yumB NADH dehydrogenase-like protein YumB, Bacillus subtilis

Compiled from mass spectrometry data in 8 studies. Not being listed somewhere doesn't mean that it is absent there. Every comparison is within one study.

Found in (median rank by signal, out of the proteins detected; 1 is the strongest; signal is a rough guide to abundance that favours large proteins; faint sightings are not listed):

spores  rank 210 of 1300 (1 study)
endospores  rank 78 of 140 (1 study)
spores and germinating cells  rank 380 of 1500 (1 study)
cultured cells  rank 620 of 1400 (2 studies, 240 to 1000)
pellicle biofilm  rank 1300 of 2500 (1 study)

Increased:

3% ethanol (60 min) vs untreated, in stressosome deletion strain — Bacillus subtilis PY79 cells with clean deletion of rsbRA-rsbS and all other stressosome components — quantified only in Deletion ethanol (n=3)
3% ethanol (60 min) vs untreated, in rsbRA/rsbS stop-codon strain — Bacillus subtilis PY79 cells with stop codons in rsbRA and rsbS and deletion of other stressosome components — quantified only in Stop ethanol (n=3)
60 min at 54 °C vs before heat shock, wild type — Bacillus subtilis cultures grown in LB medium at 37 °C — 3.1× (n=3)